# C8G, Complement component C8 gamma chain, Oryctolagus cuniculus [Q28679]

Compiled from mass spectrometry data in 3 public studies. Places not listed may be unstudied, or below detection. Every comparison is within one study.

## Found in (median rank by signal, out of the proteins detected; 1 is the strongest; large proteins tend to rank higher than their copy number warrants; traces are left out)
• liver | no. 790 of 1100 (1 study)
• heart left ventricle | no. 2700 of 4300 (1 study)

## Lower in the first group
• 6 weeks after Schistosoma japonicum infection vs before infection, in serum of New Zealand rabbits depleted of albumin and IgG: 5.5x (n=3, technical repeats)